RHTO_04926 – Mitochondrial ribosomal protein subunit Rsm25, Rhodotorula toruloides [M7X368]

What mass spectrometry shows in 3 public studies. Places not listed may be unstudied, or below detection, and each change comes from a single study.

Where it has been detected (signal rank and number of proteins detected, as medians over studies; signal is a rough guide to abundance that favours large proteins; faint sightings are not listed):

cultured cells  #1100 of 2800 (3 studies, 440 to 1100)

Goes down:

120 h stationary phase vs 48 h exponential phase, in Rhodotorula toruloides cells grown on xylose in batch bioreactors: 2.1x (n=3)
168 h late stationary phase vs 48 h exponential phase, in Rhodotorula toruloides cells grown on xylose in batch bioreactors: 2.4x (n=3)